**Saccharomyces cerevisiae Calmodulin (CMD1) [P06787]**

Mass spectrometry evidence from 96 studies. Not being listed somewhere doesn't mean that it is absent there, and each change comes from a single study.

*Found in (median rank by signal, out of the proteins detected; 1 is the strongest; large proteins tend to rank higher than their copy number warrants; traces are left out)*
  colonies; #68 of 2500 (1 study)
  cultured cells; #460 of 3000 (82 studies, middle half 320 to 770)
  meiotic cells; #500 of 2600 (1 study)

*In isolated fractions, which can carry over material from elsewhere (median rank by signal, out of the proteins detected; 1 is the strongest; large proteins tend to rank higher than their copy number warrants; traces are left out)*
  cultured cells, soluble fraction; #250 of 2700 (2 studies, 200 to 300)
  cultured cells, 12,000 g pellet; #310 of 3600 (1 study)
  cultured cells, 6,000 g pellet; #350 of 4000 (1 study)
  cultured cells, 24,000 g pellet; #330 of 3400 (1 study)
  cultured cells, nucleus; #340 of 3300 (1 study)
  cultured cells, 1,000 g pellet; #370 of 3900 (1 study)
  cultured cells, mitochondria; #350 of 3500 (2 studies, 310 to 400)
  cultured cells, vacuoles; #280 of 2000 (2 studies, 240 to 320)
  cultured cells, cytosol; #330 of 2600 (1 study)
  cultured cells, 3,000 g pellet; #430 of 3900 (1 study)
  cultured cells, 78,000 g pellet; #370 of 2800 (1 study)
  cultured cells, insoluble fraction; #800 of 3000 (2 studies, 660 to 950)
  cultured cells, chromatin; #1200 of 4600 (1 study)

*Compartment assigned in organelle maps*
  cytosol; yeast cells

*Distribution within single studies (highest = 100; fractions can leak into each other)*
  fractions of cultured cells: whole 100, crude membranes 48, ER membranes, Rtn1 immunoisolation 47, carbonate-washed membranes 14
  fractions of cultured cells: 30 kDa filter retentate 100, 50 kDa filter retentate 74, 100 kDa filter retentate 47
  fractions of cultured cells: 1,000 g pellet 100, 3,000 g pellet 91, 6,000 g pellet 89, cytosol 82, down to 78,000 g pellet 49

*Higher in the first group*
  nitrogen limitation (C/N 30) vs carbon limitation [Saccharomyces cerevisiae chemostat cultures at dilution rate 0.2 per hour]: 2.9x (n=2)
  NatB catalytic subunit (naa20) knockout vs wild type, both in synthetic complete medium at 30 °C [BY4741 yeast cells]: 2x (n=4)
  42 °C for 60 min vs 25 °C, Hsf1-depleted Msn2/4-deleted cells [Saccharomyces cerevisiae cells]: 1.6x (n=3)
  42 °C for 30 min vs 25 °C, Hsf1-depleted Msn2/4-deleted cells [Saccharomyces cerevisiae anchor-away strain cells]: 1.6x (n=3)
  Hsf1 depletion with Msn2/Msn4 deletion vs control strain, at 42 °C for 30 min [Saccharomyces cerevisiae anchor-away strain cells]: 1.9x (n=3)
  prior heat shock vs no heat shock, 1 h glucose starvation [haploid Saccharomyces cerevisiae cells grown in SCD medium]: 1.7x (n=4)

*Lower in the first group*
  Zeocin vs untreated, in wild-type cells [chromatin fraction of alpha-factor G1-arrested Saccharomyces cerevisiae cells]: 1.9x (n=3)

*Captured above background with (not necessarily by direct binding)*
  Pwp2-GFP pull-down vs GFP alone, both with empty vector [GFP-Trap pull-downs from baker's yeast cells]: quantified only in Pwp2 ev (n=4)
  Utp18-GFP pull-down vs GFP alone, both with empty vector [GFP-Trap pull-downs from baker's yeast cells]: quantified only in Utp18 ev (n=4)
  microcystin-LR beads (rapamycin-treated cells) vs empty beads [pull-downs from Saccharomyces cerevisiae cell lysates]: 7.8x (n=3)
  microcystin-LR beads (exponentially growing cells) vs empty beads [pull-downs from Saccharomyces cerevisiae cell lysates]: 8x (n=3)

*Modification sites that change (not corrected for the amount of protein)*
  T111 phosphorylation (P06787): 8 days of starvation vs exponential growth, both untreated [Saccharomyces cerevisiae cells grown in SD medium]: quantified only in day 8 untreated (n=3)
  T111 phosphorylation (P06787): starvation vs exponential growth [Saccharomyces cerevisiae BY4741 cells]: 8.1x higher (n=2)